# Felis catus LTA4H (Leukotriene A(4) hydrolase)

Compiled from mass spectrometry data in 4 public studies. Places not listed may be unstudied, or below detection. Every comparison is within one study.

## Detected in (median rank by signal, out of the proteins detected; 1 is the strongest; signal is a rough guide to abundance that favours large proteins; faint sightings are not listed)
* renal cortex [rank 350 of 2600 (1 study)]
* renal medulla [rank 380 of 2400 (1 study)]
* oocytes [rank 1100 of 3200 (1 study)]
* blood serum [rank 840 of 1600 (1 study)]
* skeletal muscle [rank 1100 of 2100 (1 study)]